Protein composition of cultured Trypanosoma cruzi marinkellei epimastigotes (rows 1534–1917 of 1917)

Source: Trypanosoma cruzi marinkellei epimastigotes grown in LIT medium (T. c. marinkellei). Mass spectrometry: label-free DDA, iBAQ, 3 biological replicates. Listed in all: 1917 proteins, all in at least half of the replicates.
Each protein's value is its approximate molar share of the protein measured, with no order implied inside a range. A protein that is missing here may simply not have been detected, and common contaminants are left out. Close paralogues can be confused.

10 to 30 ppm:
C3747_14g348 (MP99) [Q6T427]; Mago (Exon junction complex core component) [Q5EFD2]; MOQ_000609 (Uncharacterized protein) [K2NVY8]; MOQ_001007 (Post-transcriptional regulator MKT1 N-terminal domain-containing protein) [K2NHB5]; MOQ_001029 (Nicalin) [K2PCG7]; MOQ_001144 (BD-FAE-like domain-containing protein) [K2MTU2]; MOQ_001823 (Uncharacterized protein) [K2NSK2]; MOQ_001836 (Nitrate reductase, putative) [K2PA27]; MOQ_002239 (Uncharacterized protein) [K2MPI0]; MOQ_002596 (Uncharacterized protein) [K2NF45]; MOQ_002793 (Uncharacterized protein) [K2MDP9]; MOQ_002955 (Uncharacterized protein) [K2MDD0]; MOQ_003180 (Aminopeptidase) [K2NDH4]; MOQ_003285 (26S protease regulatory subunit, putative,serine peptidase, Clan SJ, family S16, putative) [K2NV53]; MOQ_003507 (L-2-hydroxyglutarate dehydrogenase, mitochondrial) [K2N422]; MOQ_003520 (Paraflagellar rod component) [K2N013]; MOQ_003890 (NADH-dependent fumarate reductase, putative) [K2MAT6]; MOQ_003921 (Cytochrome b-domain protein, putative) [K2NTF7]; MOQ_004039 (Myosin heavy chain MYA2-related, putative) [K2NT84]; MOQ_004152 (Uncharacterized protein) [K2MA82]; MOQ_004179 (Arginyl-tRNA synthetase, putative) [K2MA56]; MOQ_004314 (Uncharacterized protein) [K2NS72]; MOQ_004464 (Glycerol kinase, glycosomal, putative) [K2N9Z8]; MOQ_004889 (C-CAP/cofactor C-like domain-containing protein) [K2M8A2].
MOQ_005279 (Metal binding protein) [K2MUX5]; MOQ_005524 (Calcium motive p-type ATPase, putative) [K2MY02]; MOQ_005727 (Cysteinyl-tRNA synthetase, putative) [K2N727]; MOQ_006004 (CTP synthase) [K2N6D1]; MOQ_006527 (Retrotransposon hot spot (RHS) protein, putative) [K2N4S8]; MOQ_006720 (T-complex protein 1 subunit delta) [K2MUU6]; MOQ_007193 (Aldehyde dehydrogenase) [K2MTN9]; MOQ_007726 (Uncharacterized protein) [K2MN23]; MOQ_008321 (Paraflagellar rod component) [K2NG20]; MOQ_008427 (Nucleolar RNA helicase II, putative) [K2ML15]; MOQ_008500 (Elongation factor G, mitochondrial) [K2LYN2]; MOQ_008959 (Uncharacterized protein) [K2MJH4]; MOQ_009047 (Retrotransposon hot spot (RHS) protein, putative) [K2MJA5]; MOQ_009871 (Cilia- and flagella-associated protein 45) [K2MH22]; NUP-1 (NUP-1) [C8CHD2]; PUF-6 (Pumilio protein 6) [Q6UBE2]; pyr1a-1b (Carbamyl phosphate synthase) [O15830]; Q26936 (Heat shock protein (HSP70)); Tc00.1047053503733.70 (Phosphoacetylglucosamine mutase) [Q4DA33]; Tc00.1047053503843.40 (Chaperone DnaJ protein, putative) [V5B9C2]; Tc00.1047053504057.40 (NAD-dependent epimerase/dehydratase domain-containing protein) [Q4DSF3]; Tc00.1047053504217.10 (Coatomer subunit epsilon) [Q4CP08]; Tc00.1047053504243.10 (RNA-binding protein, putative) [Q4D108]; Tc00.1047053504835.20 (3-methylcrotonyl-CoA carboxylase, putative) [Q4CS16].
Tc00.1047053506155.30 (Kinesin-like protein, putative) [Q4DFG6]; Tc00.1047053506175.110 (Nodulin-like domain-containing protein) [Q4DES8]; Tc00.1047053506195.120 (Alpha-mannosidase) [Q4DXL4]; Tc00.1047053506195.190 (IFT81 calponin homology domain-containing protein) [Q4DXK7]; Tc00.1047053506207.50 (IgE-dependent histamine-releasing factor, putative) [Q4CW52]; Tc00.1047053506247.330 (2,3-bisphosphoglycerate-independent phosphoglycerate mutase, putative) [Q4E122]; Tc00.1047053506375.50 (Dispersed gene family protein 1 (DGF-1), putative) [Q4DE79]; Tc00.1047053506443.150 (Retrotransposon hot spot (RHS) protein, putative) [Q4DME9]; Tc00.1047053506481.20 (Uncharacterized protein) [Q4CZY9]; Tc00.1047053506583.60 (Elongation factor G, mitochondrial) [Q4CWR1]; Tc00.1047053506629.70 (Cysteine desulfurase, putative) [Q4DQD7]; Tc00.1047053506699.40 (Katanin-like protein, putative) [V5BC41]; Tc00.1047053506773.120 (mRNA (guanine-N(7))-methyltransferase) [Q4DQF0]; Tc00.1047053506779.20 (Uncharacterized protein) [Q4DME7]; Tc00.1047053506825.170 (Lanosterol synthase, putative) [Q4DZE6]; Tc00.1047053506825.190 (Uncharacterized protein) [Q4DZE4]; Tc00.1047053506853.50 (2-oxoisovalerate dehydrogenase alpha subunit, putative) [Q4D184]; Tc00.1047053506989.309 (Uncharacterized protein) [Q4DW83]; Tc00.1047053507221.20 (Ribonuclease, putative) [Q4D3V7]; Tc00.1047053507615.70 (Deoxyhypusine hydroxylase) [Q4DN31]; Tc00.1047053507649.80 (Nucleolar RNA-binding protein, putative) [Q4DHV9]; Tc00.1047053507669.139 (Uncharacterized protein) [Q4DRV7]; Tc00.1047053507809.30 (Ribose-phosphate pyrophosphokinase, putative) [Q4DSS9]; Tc00.1047053507913.20 (Phosphomevalonate kinase-like protein, putative) [Q4CQ47].
Tc00.1047053507951.299 (5-histidylcysteine sulfoxide synthase) [Q4DUR3]; Tc00.1047053508041.60 (Eukaryotic release factor 3, putative) [Q4CXW9]; Tc00.1047053508089.50 (FAD/NAD(P)-binding domain-containing protein) [Q4CYV7]; Tc00.1047053508175.100 (Uncharacterized protein) [Q4E2Y4]; Tc00.1047053508231.170 (Rab-GAP TBC domain-containing protein) [Q4DW59]; Tc00.1047053508321.40 (Tripartite attachment complex protein 102) [Q4CYH6]; Tc00.1047053508537.10 (Glyceraldehyde 3-phosphate dehydrogenase, cytosolic, putative) [Q4CLF1]; Tc00.1047053508547.110 (ATP-dependent DEAD/H RNA helicase, putative) [Q4DRF5]; Tc00.1047053508547.30 (Acyl-CoA dehydrogenase, mitochondrial, putative) [Q4DRG3]; Tc00.1047053508547.90 (Succinate dehydrogenase assembly factor 4, mitochondrial) [Q4DRF7]; Tc00.1047053508577.60 (Uncharacterized protein) [Q4DPC6]; Tc00.1047053508647.210 (Dynein arm light chain, putative) [Q4DV42]; Tc00.1047053508647.280 (Malic enzyme) [Q4DV36]; Tc00.1047053508865.10 (Glutathione synthetase) [Q4D7R4]; Tc00.1047053509047.70 (Antigen 2) [Q4D6D5]; Tc00.1047053509057.20 (Importin subunit alpha) [Q4CNH7]; Tc00.1047053509069.20 (ATP binding protein-like protein, putative) [Q4CT88]; Tc00.1047053509151.70 (Uncharacterized protein) [Q4DI56]; Tc00.1047053509167.60 (Meiosis-specific nuclear structural protein 1) [Q4DQR1]; Tc00.1047053509207.40 (Tripartite attachment complex protein 102) [Q4DH64]; Tc00.1047053509213.40 (Kinetoplast DNA-associated protein) [Q4DGY4]; Tc00.1047053509229.90 (C3H1-type domain-containing protein) [Q4DI17]; Tc00.1047053509265.10 (Retrotransposon hot spot (RHS) protein, putative) [Q4DGT4]; Tc00.1047053509335.10 (Retrotransposon hot spot (RHS) protein, putative) [Q4CQB8].
Tc00.1047053509647.13 (Uncharacterized protein) [Q4DPB6]; Tc00.1047053509767.220 (RING-type E3 ubiquitin transferase) [Q4DSB2]; Tc00.1047053510101.250 (Uncharacterized protein) [Q4E3N6]; Tc00.1047053510149.120 (Flagellar radial spoke protein-like, putative) [Q4DHQ3]; Tc00.1047053510155.80 (Mitochondrial processing peptide beta subunit, putative) [Q4E0G8]; Tc00.1047053510265.10 (Quinone oxidoreductase, putative) [Q4DHH8]; Tc00.1047053510293.30 (Eukaryotic translation initiation factor 4E type 5) [Q4CXN1]; Tc00.1047053510301.80 (N-acetyltransferase subunit Nat1, putative) [Q4D0P4]; Tc00.1047053510357.70 (Ubiquinone biosynthesis protein COQ4 homolog 1, mitochondrial) [Q4DBV7]; Tc00.1047053510421.130 (Mitochondrial RNA binding complex 1 subunit) [Q4DXR8]; Tc00.1047053510719.310 (Tetratricopeptide SHNi-TPR domain-containing protein) [Q4DXS7]; Tc00.1047053510879.30 (Signal recognition particle subunit SRP68) [Q4DJY0]; Tc00.1047053511211.20 (Coatomer subunit gamma) [Q4DTP4]; Tc00.1047053511279.60 (Glucosidase II subunit alpha) [Q4CZY1]; Tc00.1047053511531.30 (Uncharacterized protein) [Q4D0F5]; Tc00.1047053511585.70 (Heat shock protein 70 (HSP70), putative) [Q4E175]; Tc00.1047053511727.120 (Ethanolamine-phosphate cytidylyltransferase, putative) [Q4DY47]; Tc00.1047053511807.280 (Uncharacterized protein) [Q4E1B7]; Tc00.1047053511837.70 (Mitogen activated protein kinase, putative) [Q4DC97]; Tc00.1047053511909.60 (Thioredoxin-like fold domain-containing protein) [Q4D4W9]; tcact3 (Aspartate carbamoyltransferase) [Q8WTN4]; TCDM_00513 (Kinesin-like protein) [V5BWY3]; TCDM_00574 (DNA-directed RNA polymerase) [V5BBX7]; TCDM_00671 (EF-hand domain-containing protein) [V5DT33].
TCDM_00902 (Clathrin coat assembly protein) [V5DSQ8]; TCDM_01050 (Deoxyhypusine synthase) [V5C0C4]; TCDM_01120 (Uncharacterized protein) [V5B9T6]; TCDM_01389 (NFACT RNA-binding domain-containing protein) [V5BU08]; TCDM_01513 (Adenosine kinase) [V5B941]; TCDM_01902 (Glucosamine-fructose-6-phosphate aminotransferase) [V5DPM3]; TCDM_01993 (ENTH domain-containing protein) [V5BXH3]; TCDM_02064 (C3H1-type domain-containing protein) [V5DNR8]; TCDM_02085 (Phosphoglycerate kinase) [V5BX24]; TCDM_02308 (UDP-galactopyranose mutase) [V5BLY6]; TCDM_02435 (Coatomer subunit alpha) [V5DMR8]; TCDM_02643 (Uncharacterized protein) [V5BQQ6]; TCDM_02927 (Paraflagellar rod component) [V5DLP2]; TCDM_03201 (Uncharacterized protein) [V5BU44]; TCDM_03362 (Importin 1) [V5BTG7]; TCDM_03590 (D-isomer specific 2-hydroxyacid dehydrogenase-protein) [V5B3E2]; TCDM_03823 (Uncharacterized protein) [V5B314]; TCDM_03952 (Uncharacterized protein) [V5BHV8]; TCDM_04487 (BRO1 domain-containing protein) [V5BQH3]; TCDM_05004 (Flagellar attachment zone protein 1 conserved domain-containing protein) [V5AZQ0]; TCDM_05107 (Uncharacterized protein) [V5BJD4]; TCDM_05173 (Otubain) [V5BNY1]; TCDM_05572 (Ubiquitin hydrolase) [V5BIL0]; TCDM_05730 (Paraflagellar rod component) [V5BDF9].
TCDM_06270 (Leucine-rich repeat protein) [V5BCB6]; TCDM_06345 (C2H2-type domain-containing protein) [V5BC84]; TCDM_06572 (G10 protein) [V5AWF3]; TCDM_07483 (RNA-editing substrate-binding complex 6 protein domain-containing protein) [V5BEF0]; TCDM_08000 (Serine/threonine-protein phosphatase 2A activator) [V5D9E5]; TCDM_08397 (Uncharacterized protein) [V5ASF1]; TCDM_08538 (Uncharacterized protein) [V5D844]; TCDM_08701 (3-ketoacyl-CoA thiolase) [V5ARP0]; TCDM_08774 (Glyceraldehyde-3-phosphate dehydrogenase) [V5BG34]; TCDM_09027 (IFT80/172/WDR35 TPR domain-containing protein) [V5BAY3]; TCDM_09229 (NAA35-like TPR repeats domain-containing protein) [V5D6H5]; TCDM_09288 (Uncharacterized protein) [V5AQD0]; TCDM_09445 (Serine/threonine protein phosphatase type 5) [V5D5S2]; TCDM_09598 (DUF7623 domain-containing protein) [V5B525]; TCDM_09928 (Intraflagellar transport protein-like protein) [V5B464]; TCDM_10766 (Cysteine proteinase) [V5B261]; TCDM_10920 (1-acyl-sn-glycerol-3-phosphate acyltransferase) [V5ALB6]; TCDM_11175 (Retrotransposon hot spot (RHS) protein) [V5B117]; TCDM_11449 (Retrotransposon hot spot (RHS) protein) [V5B4S6]; TCDM_11494 (Cell cycle sequence binding phosphoprotein (RBP33)) [V5D0H6]; TCDM_13127 (Retrotransposon hot spot protein (RHS)) [V5A3P8]; TCDM_13877 (Alpha/beta-hydrolase) [V5BLL8]; TCDM_13977 (Inorganic pyrophosphatase) [V5BSV4]; TCPO (80 kDa prolyl oligopeptidase) [Q71MD6].
tcrpn1-2 (Proteasome regulatory non-ATPase subunit 1-2) [Q9GV42].

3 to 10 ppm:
HA2 (Plasma membrane ATPase) [Q8T7V6]; idi1 (Isopentenyl-pyrophosphate isomerase) [Q5QQ44]; MOQ_000030 (Carnitine O-palmitoyltransferase II, putative) [K2NJY1]; MOQ_000042 (Tripartite attachment complex protein 102) [K2NJX1]; MOQ_000196 (Uncharacterized protein) [K2NP09]; MOQ_000614 (Cilia- and flagella-associated protein 52) [K2MVC2]; MOQ_000626 (60S ribosomal protein L19, putative) [K2NN13]; MOQ_001005 (CCR4-NOT transcription complex subunit 1) [K2PCJ0]; MOQ_001121 (MIF4G domain-containing protein) [K2MTV7]; MOQ_001205 (5-3 exonuclease XRNA, putative) [K2NUF7]; MOQ_001668 (Uncharacterized protein) [K2PAQ0]; MOQ_002062 (Valyl-tRNA synthetase, putative) [K2MR18].
MOQ_002151 (Uncharacterized protein) [K2MQW4]; MOQ_002315 (Dynein heavy chain, putative) [K2NDD4]; MOQ_002382 (Sec1 family transport protein, putative) [K2NHA1]; MOQ_002676 (Flagellar attachment zone protein 1) [K2ME19]; MOQ_002701 (AAA+ ATPase domain-containing protein) [K2MDY8]; MOQ_003006 (Membrane associated protein, putative) [K2NW66]; MOQ_003164 (UDP-glucose:glycoprotein glucosyltransferase) [K2MCQ4]; MOQ_003794 (Band 7 domain-containing protein) [K2N336]; MOQ_004532 (Ribonuclease, putative) [K2MX46]; MOQ_004735 (Kinesin, putative) [K2MWD0]; MOQ_004937 (UTP-glucose-1-phosphate uridylyltransferase 2, putative) [K2MZN6]; MOQ_006178 (Unc104-like kinesin, putative) [K2MWD2].
MOQ_006244 (Coatomer subunit gamma) [K2MW56]; MOQ_007621 (Uncharacterized protein) [K2MSM0]; MOQ_007966 (Chaperonin HSP60/CNP60, putative) [K2N133]; MOQ_008420 (Protein kinase, putative) [K2ML20]; MOQ_008873 (Glutamine-dependent carbamoyl-phosphate synthetase, putative) [K2MYH5]; MOQ_008940 (Uncharacterized protein) [K2MNX3]; Tc00.1047053404001.20 (DUF7623 domain-containing protein) [Q4CX61]; Tc00.1047053503395.30 (Uncharacterized protein) [Q4CSL3]; Tc00.1047053503973.40 (Dispersed gene family protein 1 (DGF-1), putative) [Q4E1B3]; Tc00.1047053504003.60 (T-complex protein 1 subunit gamma) [Q4D1L5]; Tc00.1047053504075.10 (RNA uridylyltransferase) [Q4CNG8]; Tc00.1047053504147.80 (Mitochondrial intermediate peptidase, putative) [Q4DZN7].
Tc00.1047053504153.120 (Frag1/DRAM/Sfk1 family) [Q4E2S1]; Tc00.1047053504153.180 (UDP-N-acetylglucosamine pyrophosphorylase, putative) [Q4E2R5]; Tc00.1047053504153.240 (EF-hand domain-containing protein) [Q4E2Q9]; Tc00.1047053504153.310 (Heat shock protein, putative) [Q4E2Q2]; Tc00.1047053504209.10 (Uncharacterized protein) [Q4CMX1]; Tc00.1047053504827.150 (Uncharacterized protein) [Q4DND9]; Tc00.1047053506127.50 (MEX67-like NTF2-like domain-containing protein) [Q4DP94]; Tc00.1047053506155.60 (Aldehyde dehydrogenase) [Q4DFG3]; Tc00.1047053506297.30 (Sister chromatid cohesion protein) [Q4E0R5]; Tc00.1047053506357.40 (Elongation factor TU, putative) [Q4DY24]; Tc00.1047053506375.90 (Uncharacterized protein) [Q4DE75]; Tc00.1047053506401.170 (Calcium-transporting ATPase) [Q4E3S6].
Tc00.1047053506401.220 (Electron transfer flavoprotein-ubiquinone oxidoreductase, putative) [Q4E3S1]; Tc00.1047053506605.40 (VWFA domain-containing protein) [Q4DUX7]; Tc00.1047053506625.90 (Rhodanese domain-containing protein) [Q4DUD2]; Tc00.1047053506629.100 (Uncharacterized protein) [Q4DQD4]; Tc00.1047053506681.40 (Sodium stibogluconate resistance protein) [Q4D9V7]; Tc00.1047053506791.50 (DUF4139 domain-containing protein) [Q4DCX1]; Tc00.1047053506829.90 (Uncharacterized protein) [Q4DD93]; Tc00.1047053506855.80 (ATP synthase, putative) [Q4E1T6]; Tc00.1047053506959.70 (Serine palmitoyltransferase, putative) [Q4DID6]; Tc00.1047053506989.220 (Band 7 domain-containing protein) [Q4DW86]; Tc00.1047053507047.150 (FAD-binding PCMH-type domain-containing protein) [Q4DPS1]; Tc00.1047053507053.180 (ER membrane protein complex subunit 1) [Q4DTI7].
Tc00.1047053507511.40 (G5-interacting protein) [Q4D3H6]; Tc00.1047053507625.10 (Retrotransposon hot spot (RHS) protein, putative) [Q4DPF1]; Tc00.1047053507629.20 (Uncharacterized protein) [Q4CYE8]; Tc00.1047053507763.30 (ATPase ASNA1 homolog) [Q4CNH2]; Tc00.1047053507793.20 (Cysteine synthase, putative) [Q4CS97]; Tc00.1047053507933.10 (Plectin) [Q4CVE1]; Tc00.1047053508067.10 (Uncharacterized protein) [Q4CNG6]; Tc00.1047053508153.120 (Ubiquitinyl hydrolase 1) [Q4E680]; Tc00.1047053508209.39 (RRM domain-containing protein) [Q4DFB7]; Tc00.1047053508387.130 (ATPase, putative) [Q4DQ86]; Tc00.1047053508387.140 (Uncharacterized protein) [Q4DQ85]; Tc00.1047053508457.30 (Glycine cleavage system H protein) [Q4CS26].
Tc00.1047053508585.10 (Thioredoxin domain-containing protein) [Q4CNF7]; Tc00.1047053508669.10 (Uncharacterized protein) [Q4CXX7]; Tc00.1047053508837.80 (Clu domain-containing protein) [Q4DUG1]; Tc00.1047053508895.80 (Intraflagellar transport protein component, putative) [Q4DCC4]; Tc00.1047053508919.80 (Uncharacterized protein) [Q4DL75]; Tc00.1047053509237.130 (Cytoskeleton-associated protein CAP5.5, putative) [Q4DJS7]; Tc00.1047053509339.4 (Poly(A) export protein, putative) [V5B5G8]; Tc00.1047053509563.50 (Uncharacterized protein) [Q4D006]; Tc00.1047053509683.10 (Uncharacterized protein) [Q4DLU4]; Tc00.1047053509721.60 (NAD(+) ADP-ribosyltransferase) [Q4D1I2]; Tc00.1047053509733.130 (Cilia- and flagella-associated protein 36) [Q4DWC0]; Tc00.1047053509767.120 (GAF domain-containing protein) [Q4DSC2].
Tc00.1047053509903.5 (Retrotransposon hot spot (RHS) protein, putative) [Q4CZV4]; Tc00.1047053510101.70 (Pretranslocation protein, alpha subunit, putative) [Q4E3Q0]; Tc00.1047053510367.10 (Dispersed gene family protein 1 (DGF-1), putative) [Q4D6V4]; Tc00.1047053510463.230 (Dispersed gene family protein 1 (DGF-1), putative) [Q4DZ45]; Tc00.1047053510661.270 (Replication factor C, subunit 3, putative) [Q4DUG6]; Tc00.1047053510721.10 (Fatty acyl-CoA reductase) [K2NNY1]; Tc00.1047053510797.10 (2-oxoglutarate dehydrogenase subunit, putative) [Q4CYI3]; Tc00.1047053510821.50 (Replication Factor A 28 kDa subunit, putative) [Q4CZG6]; Tc00.1047053510861.40 (Vacuolar import/degradation Vid27 C-terminal domain-containing protein) [Q4DPH7]; Tc00.1047053510879.180 (PDZ domain-containing protein) [Q4DJW5]; Tc00.1047053510889.80 (Serine/threonine-protein phosphatase) [Q4E2P1]; Tc00.1047053510947.10 (Mannose-1-phosphate guanyltransferase, putative) [Q4CU94].
Tc00.1047053511143.12 (TRAF3-interacting protein 1) [Q4CR32]; Tc00.1047053511151.90 (Glycerol-3-phosphate dehydrogenase) [Q4DC80]; Tc00.1047053511181.20 (Thioredoxin domain-containing protein) [Q4DPR6]; Tc00.1047053511181.80 (Threonyl-tRNA synthetase, putative) [Q4DPR0]; Tc00.1047053511285.40 (Uncharacterized protein) [Q4DHA2]; Tc00.1047053511289.30 (Aminopeptidase, putative) [Q4DD17]; Tc00.1047053511309.70 (UDP-GlcNAc:polypeptide N-acetylglucosaminyltransferase) [Q4D8H6]; Tc00.1047053511353.10 (Peptidylprolyl isomerase) [Q4CZN2]; Tc00.1047053511367.138 (Chaperone DnaJ protein, putative) [Q4DYH7]; Tc00.1047053511367.170 (Vacuolar protein sorting-associated protein 35) [Q4DYH5]; Tc00.1047053511389.140 (inosine/xanthosine triphosphatase) [Q4DIT7]; Tc00.1047053511421.200 (ARM-like helical domain-containing protein) [Q4DWP4].
Tc00.1047053511441.10 (Calpain cysteine peptidase, putative) [Q4CS87]; Tc00.1047053511555.80 (Ribonucleoside-diphosphate reductase small chain, putative) [Q4DFS6]; Tc00.1047053511573.40 (Mitogen-activated protein kinase, putative) [Q4CU32]; Tc00.1047053511575.130 (Folate/pteridine transporter, putative) [Q4DG60]; Tc00.1047053511649.70 (Structural maintenance of chromosomes protein) [Q4DL10]; Tc00.1047053511803.40 (CS domain-containing protein) [Q4D015]; Tc00.1047053511807.110 (GMP synthase, putative) [Q4E1D4]; Tc00.1047053511807.284 (Carnitine O-palmitoyltransferase II, putative) [Q4E1B6]; Tc00.1047053511821.179 (Flagellar attachment zone protein 1 conserved domain-containing protein) [Q4DQS9]; TCDM_00064 (Non-canonical E2 ubiquitin-conjugating enzyme C-terminal domain-containing protein) [V5C2P9]; TCDM_00363 (ATP-dependent DEAD/H RNA helicase) [V5DU12]; TCDM_00470 (Uncharacterized protein) [V5BWW0].
TCDM_00530 (Intraflagellar transport protein 80) [V5BWZ3]; TCDM_00763 (Mitochondrial DNA-directed RNA polymerase) [V5BAK4]; TCDM_01172 (C3H1-type domain-containing protein) [V5BQG3]; TCDM_01174 (Mitogen-activated protein kinase) [V5B9Y9]; TCDM_01282 (Protein kinase C substrate protein) [V5DQZ5]; TCDM_01500 (Ubiquitin fusion degradation protein 2) [V5DQS1]; TCDM_01508 (DUF4139 domain-containing protein) [V5DQS5]; TCDM_01612 (Uncharacterized protein) [V5DQD5]; TCDM_01926 (WD repeat-containing protein 54 beta-propeller domain-containing protein) [V5BT69]; TCDM_02031 (RRM domain-containing protein) [V5B7N8]; TCDM_02059 (Dynein regulatory complex subunit 3) [V5DNR7]; TCDM_02215 (MIF4G domain-containing protein) [V5BWN0].
TCDM_02356 (FYVE, RhoGEF and PH domain-containing protein 2) [V5B6H7]; TCDM_02875 (RNA-editing substrate-binding complex 6 protein domain-containing protein) [V5B510]; TCDM_02981 (Hsc70-interacting protein) [V5BUJ8]; TCDM_03300 (RNA-binding protein) [V5BJN3]; TCDM_03323 (Cilia- and flagella-associated protein 45) [V5BJP2]; TCDM_03439 (Uncharacterized protein) [V5BNK4]; TCDM_03848 (Uncharacterized protein) [V5B2K0]; TCDM_03980 (Mucin-like glycoprotein) [V5BS04]; TCDM_04265 (Letm1 RBD domain-containing protein) [V5DI32]; TCDM_04273 (Uncharacterized protein) [V5BH56]; TCDM_04320 (Uncharacterized protein) [V5B1R9]; TCDM_04464 (RNA guanylyltransferase) [V5DHN7].
TCDM_04833 (GOLD domain-containing protein) [V5BK13]; TCDM_04857 (Multidrug resistance protein E) [V5BK30]; TCDM_05191 (Thioredoxin domain-containing protein) [V5AZ80]; TCDM_05235 (RNA helicase) [V5BJB5]; TCDM_05259 (Pumilio/PUF RNA binding protein 2) [V5BJ54]; TCDM_05371 (Signal recognition particle subunit SRP72) [V5BJ44]; TCDM_05816 (DNA repair helicase and transcription factor protein) [V5BDD7]; TCDM_06074 (Ribulose-phosphate 3-epimerase) [V5BHA6]; TCDM_06209 (Fatty acyl CoA synthetase 2) [V5AX22]; TCDM_06371 (RNA helicase) [V5BL56]; TCDM_06747 (Uncharacterized protein) [V5BBE5]; TCDM_06752 (Multifunctional fusion protein) [V5BG46].
TCDM_07271 (Serine/threonine-protein phosphatase) [V5BAC7]; TCDM_07659 (Isocitrate dehydrogenase) [V5B9G3]; TCDM_07668 (Nucleolar protein) [V5AU06]; TCDM_07956 (CHAT domain-containing protein) [V5D9G5]; TCDM_08188 (Paraflagellar rod protein) [V5ASS7]; TCDM_08257 (Metal binding protein) [V5D8M5]; TCDM_08305 (Rac serine-threonine kinase) [V5BCH2]; TCDM_08331 (ABC transporter) [V5BCE1]; TCDM_08472 (AMP-dependent synthetase/ligase domain-containing protein) [V5BC74]; TCDM_08578 (Acetyl-CoA carboxylase) [V5BGP0]; TCDM_08776 (Heat shock protein 70) [V5ARL4]; TCDM_08833 (ODAD1 central coiled coil region domain-containing protein) [V5BBE7].
TCDM_08953 (Mitochondrial DNA primase) [V5D725]; TCDM_08956 (Uncharacterized protein) [V5BFM4]; TCDM_09246 (Retrotransposon hot spot (RHS) protein) [V5B5X2]; TCDM_09340 (Kinetoplast polyadenylation/uridylation factor 1) [V5B5M6]; TCDM_09870 (Uncharacterized protein) [V5B8V8]; TCDM_09951 (Glycerol-3-phosphate acyltransferase) [V5B455]; TCDM_11532 (C3H1-type domain-containing protein) [V5B059]; TCDM_11574 (6-phosphogluconolactonase) [V5D050]; TCDM_12876 (Kinesin) [V5AK68].

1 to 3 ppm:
MOQ_002628 (ATP-dependent RNA helicase, putative) [K2N1W9]; MOQ_002999 (Aminopeptidase, putative,metallo-peptidase, Clan MG, Family M24, putative) [K2MD99]; MOQ_006226 (Mitochondrial SSU ribosomal protein) [K2NM85]; Tc00.1047053503479.70 (Uncharacterized protein) [Q4D6Z0]; Tc00.1047053504505.20 (Retrotransposon hot spot (RHS) protein, putative) [Q4CQM8]; Tc00.1047053506195.210 (Uncharacterized protein) [Q4DXK5]; Tc00.1047053506479.39 (Serine/threonine protein phosphatase 2A regulatory subunit, putative) [Q4DIA8]; Tc00.1047053506705.50 (WW domain-containing protein) [Q4CYS9]; Tc00.1047053506779.80 (Pantothenate kinase subunit, putative) [Q4DME2]; Tc00.1047053506855.310 (Uncharacterized protein) [Q4E1R5]; Tc00.1047053507005.60 (Structural maintenance of chromosomes protein) [Q4D2P9].
Tc00.1047053507015.10 (Retrotransposon hot spot (RHS) protein, putative) [Q4D147]; Tc00.1047053507541.20 (Uncharacterized protein) [Q4CSP1]; Tc00.1047053507709.120 (Uncharacterized protein) [Q4DIV2]; Tc00.1047053507809.110 (Uncharacterized protein) [Q4DSS0]; Tc00.1047053507881.20 (Retrotransposon hot spot (RHS) protein, putative) [Q4D8R0]; Tc00.1047053508127.9 (Large ribosomal subunit protein uL29m) [V5B964]; Tc00.1047053508163.190 (Dispersed gene family protein 1 (DGF-1), putative) [Q4E489]; Tc00.1047053508479.80 (Retrotransposon hot spot (RHS) protein, putative) [Q4E2L4]; Tc00.1047053509733.110 (RanBP2-type domain-containing protein) [Q4DWC2]; Tc00.1047053509943.20 (Phosphodiesterase) [Q4CQR0]; Tc00.1047053510101.270 (START domain-containing protein) [Q4E3N4].
Tc00.1047053510247.10 (R27-2 protein, putative) [Q4CRN7]; TCDM_00202 (Chaperone DNAJ protein) [V5C2Y5]; TCDM_00457 (Uncharacterized protein) [V5DTF6]; TCDM_01538 (Tubulin tyrosine ligase) [V5B8L2]; TCDM_01802 (Cation-transporting ATPase) [V5BNZ8]; TCDM_02084 (CAS/CSE/importin domain protein) [V5BSD2]; TCDM_02122 (Kinesin) [V5DNV9]; TCDM_02151 (Chaperonin HSP60/CNP60) [V5BX62]; TCDM_05753 (AAA ATPase) [V5BI42]; TCDM_06519 (UDP-glucose:glycoprotein glucosyltransferase) [V5DCN2]; TCDM_06949 (Calpain-like cysteine peptidase) [V5BK17].
TCDM_06984 (Peptidase M24 domain-containing protein) [V5BFG1]; TCDM_07100 (Proteasome regulatory non-ATPase subunit 2) [V5AV92]; TCDM_08492 (BRCT domain-containing protein) [V5BGQ7].

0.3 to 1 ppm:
TCDM_03132 (MIF4G domain-containing protein) [V5DL88]; TOP2 (DNA topoisomerase 2) [P30190].